## ER membrane protein complex subunit 1 (PF3D7_0811200) in Plasmodium falciparum [Q8IAU7]

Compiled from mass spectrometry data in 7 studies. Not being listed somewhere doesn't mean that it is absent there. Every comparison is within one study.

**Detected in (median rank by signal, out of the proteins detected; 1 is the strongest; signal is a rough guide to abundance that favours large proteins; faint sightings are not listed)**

• gametocytes | rank 250 of 4300 (1 study)
• cultured cells | rank 420 of 3500 (3 studies, 230 to 590)
• asexual blood stage (Plasmodium falciparum with Homo sapiens) | rank 910 of 5900 (1 study)
• stage V gametocytes | rank 600 of 2300 (1 study)
• cultured cells (Plasmodium falciparum with Homo sapiens) | rank 1100 of 2500 (1 study)

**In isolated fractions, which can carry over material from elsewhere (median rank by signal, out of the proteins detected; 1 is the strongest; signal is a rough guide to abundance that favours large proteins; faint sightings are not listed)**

• gametocytes, 35-45% sucrose fraction | rank 260 of 1700 (1 study)
• gametocytes, 45-60% sucrose fraction | rank 340 of 1700 (1 study)
• gametocytes, 25-35% sucrose fraction | rank 410 of 1600 (1 study)